Protein abundance in young panicles of the rice parental line Zhenshan 97 (1 to 216 of 4762)

Developing panicles of the indica rice line Zhenshan 97 were collected from field-grown plants at the floral organ differentiation stage and analysed by label-free proteomics. Zhenshan 97 is the female parent of the elite hybrid Shanyou 63, whose other parent is Minghui 63. Proteins were identified against a gene annotation derived from the Minghui 63 genome, so the identifiers carry that line's prefix.

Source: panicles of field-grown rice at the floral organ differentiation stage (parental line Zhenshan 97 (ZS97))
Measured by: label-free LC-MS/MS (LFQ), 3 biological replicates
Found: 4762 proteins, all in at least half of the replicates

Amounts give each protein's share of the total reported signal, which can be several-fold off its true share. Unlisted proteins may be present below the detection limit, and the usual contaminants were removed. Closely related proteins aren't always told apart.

| rank | id | protein | abundance (%) |
| --- | --- | --- | --- |
| 1 | OsMH_03T0066100.1 | elongation factor 1-alpha | 1.5 |
| 2 | OsMH_03T0167900.2 | L-ascorbate peroxidase 1, cytosolic | 1.1 |
| 3 | OsMH_10T0077200.1 | enolase | 0.94 |
| 4 | OsMH_08T0024700.1 | glycine-rich protein 2 | 0.88 |
| 5 | OsMH_03T0591800.1 | heat shock cognate 70 kDa protein 2 | 0.8 |
| 6 | OsMH_03T0503500.2 | actin-1 | 0.78 |
| 7 | OsMH_03T0556200.1 | tubulin beta-7 chain | 0.77 |
| 8 | OsMH_10T0295600.1 | malate dehydrogenase, cytoplasmic | 0.74 |
| 9 | OsMH_04T0372200.2 | glyceraldehyde-3-phosphate dehydrogenase 2, cytosolic | 0.68 |
| 10 | OsMH_03T0271200.1 | sucrose synthase 1 | 0.67 |
| 11 | OsMH_01T0472500.1 | ATP synthase subunit beta, mitochondrial-like | 0.66 |
| 12 | OsMH_11T0120200.1 | tubulin alpha-2 chain | 0.59 |
| 13 | OsMH_01T0473400.2 | guanine nucleotide-binding protein subunit beta-like protein A | 0.5 |
| 14 | OsMH_08T0013300.2 | 60S acidic ribosomal protein P1 | 0.48 |
| 15 | OsMH_01T0600400.1 | osmotin-like protein | 0.47 |
| 16 | OsMH_11T0458800.2 | protein disulfide isomerase-like 1-1 | 0.47 |
| 17 | OsMH_10T0367100.2 | nucleoside diphosphate kinase 1 | 0.47 |
| 18 | OsMH_05T0304700.1 | fructose-bisphosphate aldolase cytoplasmic isozyme | 0.45 |
| 19 | OsMH_09T0386400.3 | UTP--glucose-1-phosphate uridylyltransferase | 0.44 |
| 20 | OsMH_10T0282400.3 | chaperonin CPN60-2, mitochondrial | 0.42 |
| 21 | OsMH_07T0453600.1 | elongation factor 1-beta | 0.4 |
| 22 | OsMH_11T0237700.1 | LOW QUALITY PROTEIN: adenosylhomocysteinase | 0.4 |
| 23 | OsMH_02T0063400.1 | phosphoglycerate kinase, cytosolic | 0.39 |
| 24 | OsMH_02T0018300.1 | peptidyl-prolyl cis-trans isomerase | 0.39 |
| 25 | OsMH_03T0173500.1 | pyruvate decarboxylase 2 | 0.39 |
| 26 | OsMH_02T0315000.2 | elongation factor 2 | 0.38 |
| 27 | OsMH_02T0470900.1 | 60S ribosomal protein L12-1 | 0.36 |
| 28 | OsMH_08T0011100.1 | fructokinase-2 | 0.36 |
| 29 | OsMH_08T0331800.1 | 14-3-3-like protein GF14-C | 0.36 |
| 30 | OsMH_01T0044400.1 | triosephosphate isomerase, cytosolic | 0.36 |
| 31 | OsMH_08T0449600.1 | BAHD acyltransferase DCR | 0.34 |
| 32 | OsMH_09T0311300.1 | heat shock protein 81-3 | 0.34 |
| 33 | OsMH_05T0452300.2 | GTP-binding nuclear protein Ran-2 | 0.34 |
| 34 | OsMH_08T0080100.1 | putative aconitate hydratase, cytoplasmic | 0.34 |
| 35 | OsMH_02T0537800.1 | heat shock 70 kDa protein, mitochondrial | 0.33 |
| 36 | OsMH_12T0262400.1 | eukaryotic translation initiation factor 5A-2 | 0.31 |
| 37 | OsMH_05T0372500.1 | 2,3-bisphosphoglycerate-independent phosphoglycerate mutase | 0.3 |
| 38 | OsMH_07T0044400.1 | 40S ribosomal protein S12 | 0.3 |
| 39 | OsMH_07T0416400.1 | 40S ribosomal protein Sa-2 | 0.28 |
| 40 | OsMH_03T0580700.1 | 40S ribosomal protein S2-3 | 0.27 |
| 41 | OsMH_03T0394200.1 | UDP-arabinopyranose mutase 1 | 0.27 |
| 42 | OsMH_05T0419100.1 | mitochondrial outer membrane protein porin 2 | 0.27 |
| 43 | OsMH_05T0379300.1 | calmodulin-2 | 0.26 |
| 44 | OsMH_05T0031400.1 | S-adenosylmethionine synthase 1 | 0.25 |
| 45 | OsMH_08T0081100.4 | lactoylglutathione lyase | 0.25 |
| 46 | OsMH_03T0617700.1 | elongation factor Tu, mitochondrial | 0.25 |
| 47 | OsMH_01T0490600.2 | WD-40 repeat-containing protein MSI4 isoform X1 | 0.25 |
| 48 | OsMH_02T0407600.1 | adenosine kinase 2 | 0.24 |
| 49 | OsMH_02T0057200.1 | 40S ribosomal protein S14 | 0.23 |
| 50 | OsMH_03T0461100.1 | deoxyuridine 5-triphosphate nucleotidohydrolase | 0.23 |
| 51 | OsMH_02T0591600.1 | hsp70-Hsp90 organizing protein | 0.23 |
| 52 | OsMH_12T0356600.1 | methyl-CpG-binding domain-containing protein 11 isoform X1 | 0.22 |
| 53 | OsMH_03T0497400.1 | 14-3-3-like protein GF14-F isoform X2 | 0.21 |
| 54 | OsMH_07T0415300.1 | elongation factor 1-delta 1 | 0.21 |
| 55 | OsMH_02T0042800.2 | eukaryotic initiation factor 4A-3 | 0.21 |
| 56 | OsMH_06T0128000.1 | pyrophosphate--fructose 6-phosphate 1-phosphotransferase subunit beta | 0.21 |
| 57 | OsMH_11T0454700.1 | heat shock cognate 70 kDa protein 2 | 0.2 |
| 58 | OsMH_10T0241400.1 | 40S ribosomal protein S17-3 | 0.2 |
| 59 | OsMH_07T0078600.2 | thioredoxin H1 | 0.2 |
| 60 | OsMH_01T0446800.1 | cytosolic isocitrate dehydrogenase | 0.19 |
| 61 | OsMH_01T0664000.1 | selenium-binding protein 1 | 0.19 |
| 62 | OsMH_02T0014000.1 | luminal-binding protein 3 | 0.19 |
| 63 | OsMH_01T0464500.1 | peroxiredoxin-2C | 0.19 |
| 64 | OsMH_05T0050900.1 | ubiquitin-40S ribosomal protein S27a-2 | 0.19 |
| 65 | OsMH_02T0098500.1 | 26S protease regulatory subunit 8 homolog A | 0.19 |
| 66 | OsMH_01T0502700.1 | eukaryotic translation initiation factor 3 subunit A | 0.19 |
| 67 | OsMH_03T0491400.1 | beta-glucosidase 7 | 0.18 |
| 68 | OsMH_02T0476900.2 | soluble inorganic pyrophosphatase | 0.18 |
| 69 | OsMH_05T0431900.1 | guanine nucleotide-binding protein subunit beta-like protein B | 0.18 |
| 70 | OsMH_11T0238400.1 | serine hydroxymethyltransferase 4 | 0.18 |
| 71 | OsMH_02T0342200.1 | 40S ribosomal protein S10 | 0.18 |
| 72 | OsMH_01T0654600.1 | fructose-bisphosphate aldolase cytoplasmic isozyme-like | 0.18 |
| 73 | OsMH_01T0000200.1 | 40S ribosomal protein S5 | 0.17 |
| 74 | OsMH_07T0121800.1 | 40S ribosomal protein S12 | 0.17 |
| 75 | OsMH_05T0068000.1 | probable mediator of RNA polymerase II transcription subunit 36b isoform X1 | 0.17 |
| 76 | OsMH_04T0557100.1 | eukaryotic translation initiation factor isoform 4G-1 | 0.17 |
| 77 | OsMH_02T0548500.1 | 26S protease regulatory subunit 7 | 0.17 |
| 78 | OsMH_02T0115900.1 | far upstream element-binding protein 1 | 0.17 |
| 79 | OsMH_12T0373600.8 | protein ZINC INDUCED FACILITATOR-LIKE 1 isoform X2 | 0.17 |
| 80 | OsMH_01T0082100.1 | 60S acidic ribosomal protein P2A | 0.17 |
| 81 | OsMH_03T0088100.1 | 40S ribosomal protein S3a | 0.17 |
| 82 | OsMH_05T0047000.1 | 60S ribosomal protein L18-3 | 0.16 |
| 83 | OsMH_03T0231100.2 | villin-3 isoform X1 | 0.16 |
| 84 | OsMH_05T0452200.1 | malate dehydrogenase, mitochondrial | 0.16 |
| 85 | OsMH_09T0014900.1 | polyadenylate-binding protein 2 | 0.16 |
| 86 | OsMH_05T0048100.1 | protein disulfide isomerase-like 2-1 isoform X2 | 0.16 |
| 87 | OsMH_07T0065600.1 | 40S ribosomal protein S18 | 0.16 |
| 88 | OsMH_03T0366300.2 | 40S ribosomal protein S3-2 | 0.16 |
| 89 | OsMH_05T0313400.1 | glutathione transferase GST 23 | 0.16 |
| 90 | OsMH_03T0004100.1 | tubulin beta-2 chain | 0.16 |
| 91 | OsMH_02T0275200.1 | 40S ribosomal protein S27 | 0.16 |
| 92 | OsMH_11T0090100.1 | alcohol dehydrogenase 1 | 0.16 |
| 93 | OsMH_01T0616400.1 | 60S ribosomal protein L10a | 0.16 |
| 94 | OsMH_12T0366200.1 | glycine-rich RNA-binding protein 2 | 0.15 |
| 95 | OsMH_11T0363400.1 | proteasome subunit alpha type-5 | 0.15 |
| 96 | OsMH_08T0054900.1 | topless-related protein 1-like | 0.15 |
| 97 | OsMH_01T0664300.3 | glycine-rich RNA-binding protein 4, mitochondrial | 0.15 |
| 98 | OsMH_01T0444800.1 | ketol-acid reductoisomerase, chloroplastic-like | 0.15 |
| 99 | OsMH_06T0081100.4 | sucrose synthase 2 | 0.15 |
| 100 | OsMH_12T0293000.3 | auxilin-related protein 1 | 0.15 |
| 101 | OsMH_10T0285900.3 | pre-mRNA-processing factor 19 | 0.15 |
| 102 | OsMH_06T0455700.1 | T-complex protein 1 subunit eta | 0.15 |
| 103 | OsMH_02T0284200.2 | 40S ribosomal protein S8 | 0.15 |
| 104 | OsMH_01T0600500.1 | probable mediator of RNA polymerase II transcription subunit 37c | 0.14 |
| 105 | OsMH_03T0067800.3 | proteasome subunit alpha type-6 isoform X1 | 0.14 |
| 106 | OsMH_02T0578700.1 | 60S ribosomal protein L28-1 | 0.14 |
| 107 | OsMH_06T0044800.1 | profilin LP04 | 0.14 |
| 108 | OsMH_01T0074100.1 | heat shock 70 kDa protein 15 | 0.14 |
| 109 | OsMH_05T0201200.1 | ADP,ATP carrier protein 1, mitochondrial | 0.14 |
| 110 | OsMH_09T0069100.3 | acetyl-CoA acetyltransferase, cytosolic 1 | 0.14 |
| 111 | OsMH_12T0311100.1 | 60S ribosomal protein L8 | 0.14 |
| 112 | OsMH_02T0579500.1 | protein BTR1 | 0.14 |
| 113 | OsMH_01T0195800.1 | endoglucanase 3 | 0.14 |
| 114 | OsMH_05T0279100.2 | nascent polypeptide-associated complex subunit alpha-like protein 1 | 0.14 |
| 115 | OsMH_08T0009200.1 | far upstream element-binding protein 1 | 0.14 |
| 116 | OsMH_05T0047500.2 | importin subunit alpha-1b | 0.13 |
| 117 | OsMH_06T0146500.1 | ubiquitin receptor RAD23d | 0.13 |
| 118 | OsMH_07T0361200.3 | eukaryotic translation initiation factor 4G | 0.13 |
| 119 | OsMH_05T0039600.1 | T-complex protein 1 subunit zeta 1 | 0.13 |
| 120 | OsMH_01T0247100.2 | 40S ribosomal protein S4-like | 0.13 |
| 121 | OsMH_08T0026000.1 | 60S acidic ribosomal protein P0 | 0.13 |
| 122 | OsMH_02T0061200.1 | tubulin beta-5 chain | 0.13 |
| 123 | OsMH_03T0106300.1 | glucan endo-1,3-beta-glucosidase 3 isoform X1 | 0.13 |
| 124 | OsMH_07T0094700.1 | DEAD-box ATP-dependent RNA helicase 52B | 0.13 |
| 125 | OsMH_09T0037400.1 | multiple organellar RNA editing factor 8, chloroplastic/mitochondrial | 0.13 |
| 126 | OsMH_07T0165800.2 | prohibitin-2, mitochondrial | 0.13 |
| 127 | OsMH_05T0340500.1 | 60S acidic ribosomal protein P2B | 0.13 |
| 128 | OsMH_02T0018100.1 | glycine-rich protein 2 | 0.13 |
| 129 | OsMH_03T0048700.1 | phosphoserine aminotransferase 1, chloroplastic | 0.13 |
| 130 | OsMH_01T0236300.1 | 60S ribosomal protein L23A | 0.13 |
| 131 | OsMH_01T0535800.1 | aspartate aminotransferase, cytoplasmic | 0.12 |
| 132 | OsMH_06T0046300.1 | proteasome subunit beta type-5-A | 0.12 |
| 133 | OsMH_02T0405200.6 | succinyl-CoA ligase | 0.12 |
| 134 | OsMH_01T0672500.1 | transaldolase | 0.12 |
| 135 | OsMH_06T0348400.1 | V-type proton ATPase subunit B 1 isoform X1 | 0.12 |
| 136 | OsMH_03T0099300.1 | probable mitochondrial-processing peptidase subunit beta | 0.12 |
| 137 | OsMH_04T0050400.1 | protein argonaute 4B | 0.12 |
| 138 | OsMH_08T0225300.1 | enoyl-[acyl-carrier-protein] reductase | 0.12 |
| 139 | OsMH_02T0065900.1 | glyceraldehyde-3-phosphate dehydrogenase GAPCP1, chloroplastic | 0.12 |
| 140 | OsMH_01T0568200.1 | tubulin beta-4 chain | 0.12 |
| 141 | OsMH_02T0521100.1 | annexin D7 | 0.12 |
| 142 | OsMH_02T0030500.1 | proteasome subunit alpha type-1 | 0.12 |
| 143 | OsMH_03T0417400.5 | T-complex protein 1 subunit beta | 0.12 |
| 144 | OsMH_01T0326200.1 | protein usf | 0.12 |
| 145 | OsMH_01T0184700.3 | ATP-citrate synthase beta chain protein 1 | 0.12 |
| 146 | OsMH_02T0127800.1 | aspartate aminotransferase, mitochondrial isoform X2 | 0.12 |
| 147 | OsMH_09T0338100.1 | proteasome subunit beta type-4 | 0.12 |
| 148 | OsMH_06T0068000.1 | pyrophosphate-energized vacuolar membrane proton pump | 0.12 |
| 149 | OsMH_03T0217100.2 | superoxide dismutase | 0.12 |
| 150 | OsMH_09T0315900.1 | 60S ribosomal protein L9 | 0.12 |
| 151 | OsMH_06T0065200.1 | 26S protease regulatory subunit 6A homolog | 0.12 |
| 152 | OsMH_07T0450900.1 | protein ASPARTIC PROTEASE IN GUARD CELL 2 | 0.12 |
| 153 | OsMH_01T0411400.1 | UBP1-associated protein 2C | 0.12 |
| 154 | OsMH_11T0053100.6 | actin-7 | 0.12 |
| 155 | OsMH_06T0438400.1 | phosphoglycerate kinase, cytosolic | 0.12 |
| 156 | OsMH_08T0013900.1 | probable calcium-binding protein CML7 | 0.12 |
| 157 | OsMH_03T0509500.1 | FIP1[V]-like protein | 0.12 |
| 158 | OsMH_09T0329700.1 | proteasome subunit beta type-1 | 0.12 |
| 159 | OsMH_04T0540300.1 | pyruvate kinase, cytosolic isozyme | 0.12 |
| 160 | OsMH_01T0027700.1 | alpha-xylosidase 1 | 0.12 |
| 161 | OsMH_02T0484900.1 | pyrophosphate--fructose 6-phosphate 1-phosphotransferase subunit alpha | 0.11 |
| 162 | OsMH_05T0100100.1 | mitochondrial dicarboxylate/tricarboxylate transporter DTC | 0.11 |
| 163 | OsMH_07T0076500.1 | 40S ribosomal protein S15 | 0.11 |
| 164 | OsMH_03T0533500.1 | beta-glucosidase BoGH3B isoform X1 | 0.11 |
| 165 | OsMH_02T0220000.2 | T-complex protein 1 subunit delta | 0.11 |
| 166 | OsMH_07T0071500.1 | 60S ribosomal protein L4-1 | 0.11 |
| 167 | OsMH_02T0386100.1 | glyceraldehyde-3-phosphate dehydrogenase 3, cytosolic | 0.11 |
| 168 | OsMH_02T0531800.1 | mitochondrial phosphate carrier protein 3, mitochondrial | 0.11 |
| 169 | OsMH_11T0319200.1 | 14-3-3-like protein GF14-D | 0.11 |
| 170 | OsMH_06T0284700.1 | probable methionine--tRNA ligase | 0.11 |
| 171 | OsMH_05T0004000.1 | eukaryotic translation initiation factor 3 subunit F | 0.11 |
| 172 | OsMH_03T0521000.3 | CBS domain-containing protein CBSX3, mitochondrial | 0.11 |
| 173 | OsMH_01T0485200.1 | subtilisin-like protease SBT5.4 | 0.11 |
| 174 | OsMH_12T0312100.1 |  | 0.11 |
| 175 | OsMH_06T0003200.1 | monocopper oxidase-like protein SKU5 | 0.11 |
| 176 | OsMH_08T0129700.1 | 60S ribosomal protein L7-3 | 0.11 |
| 177 | OsMH_12T0210600.2 | proline--tRNA ligase, cytoplasmic | 0.11 |
| 178 | OsMH_02T0318000.1 | staphylococcal nuclease domain-containing protein 1 | 0.11 |
| 179 | OsMH_02T0028600.1 | probable ATP synthase 24 kDa subunit, mitochondrial | 0.11 |
| 180 | OsMH_06T0228300.1 | formate dehydrogenase 1, mitochondrial | 0.11 |
| 181 | OsMH_04T0293800.1 | 2,3-dimethylmalate lyase | 0.11 |
| 182 | OsMH_07T0457900.1 | xylose isomerase isoform X1 | 0.11 |
| 183 | OsMH_06T0322200.1 | T-complex protein 1 subunit gamma | 0.11 |
| 184 | OsMH_03T0132200.1 | 40S ribosomal protein S20-1 | 0.11 |
| 185 | OsMH_01T0162700.1 | 60S ribosomal protein L30 | 0.11 |
| 186 | OsMH_03T0625000.1 | ruBisCO large subunit-binding protein subunit alpha | 0.11 |
| 187 | OsMH_02T0112600.5 | elongation factor 1-gamma 1 | 0.1 |
| 188 | OsMH_05T0007100.1 | cytochrome b5 | 0.1 |
| 189 | OsMH_08T0330000.1 | HMG-Y-related protein A | 0.1 |
| 190 | OsMH_05T0317700.2 | guanosine nucleotide diphosphate dissociation inhibitor 2 | 0.1 |
| 191 | OsMH_02T0534200.2 | proteasome subunit beta type-6 | 0.1 |
| 192 | OsMH_03T0578100.1 | T-complex protein 1 subunit theta | 0.1 |
| 193 | OsMH_08T0376400.1 | ATP synthase subunit d, mitochondrial | 0.1 |
| 194 | OsMH_08T0449700.5 | puromycin-sensitive aminopeptidase isoform X1 | 0.1 |
| 195 | OsMH_03T0179100.1 | probable LL-diaminopimelate aminotransferase, chloroplastic | 0.1 |
| 196 | OsMH_02T0211300.1 | 26S protease regulatory subunit 6B homolog | 0.1 |
| 197 | OsMH_04T0411700.2 | DEAD-box ATP-dependent RNA helicase 6 | 0.1 |
| 198 | OsMH_03T0031700.1 | putative aconitate hydratase, cytoplasmic | 0.1 |
| 199 | OsMH_03T0541300.1 | aspartate-semialdehyde dehydrogenase | 0.1 |
| 200 | OsMH_03T0591500.1 | actin-depolymerizing factor 4 | 0.1 |
| 201 | OsMH_06T0489000.1 | catalase isozyme B | 0.1 |
| 202 | OsMH_05T0252400.1 | ERBB-3 BINDING PROTEIN 1 | 0.1 |
| 203 | OsMH_06T0011500.5 | ruBisCO large subunit-binding protein subunit beta, chloroplastic | 0.099 |
| 204 | OsMH_05T0201400.3 | stromal 70 kDa heat shock-related protein, chloroplastic | 0.099 |
| 205 | OsMH_02T0590900.3 | transcription initiation factor TFIID subunit 15b isoform X2 | 0.099 |
| 206 | OsMH_06T0186000.1 | enhancer of mRNA-decapping protein 4 isoform X2 | 0.099 |
| 207 | OsMH_02T0377000.1 | 60S ribosomal protein L6-3 | 0.098 |
| 208 | OsMH_03T0499800.1 | NADH dehydrogenase [ubiquinone] iron-sulfur protein 1, mitochondrial | 0.097 |
| 209 | OsMH_03T0216300.3 | probable nucleolar protein 5-2 | 0.097 |
| 210 | OsMH_04T0507000.1 | beta-D-xylosidase 4 | 0.096 |
| 211 | OsMH_04T0547900.1 | aspartic proteinase nepenthesin-2 | 0.096 |
| 212 | OsMH_03T0498000.1 | coatomer subunit alpha-1 | 0.096 |
| 213 | OsMH_07T0449900.1 | protein transport protein SEC31 homolog B | 0.096 |
| 214 | OsMH_02T0483700.1 | thioredoxin reductase NTRB | 0.096 |
| 215 | OsMH_08T0447500.1 | dihydroxy-acid dehydratase, chloroplastic | 0.096 |
| 216 | OsMH_03T0089500.1 | mitochondrial outer membrane protein porin 5 | 0.095 |

Translation factors such as elongation factor 1-alpha and elongation factor 2, cytosolic glycolytic enzymes (enolase, GAPDH, aldolase, phosphoglycerate kinase, triosephosphate isomerase), tubulins, actin and HSP70 chaperones rank near the top. This fits a fast-growing meristematic tissue that relies heavily on protein synthesis and sugar breakdown. Sucrose synthase 1 is also prominent, which is consistent with sucrose being imported into a sink organ.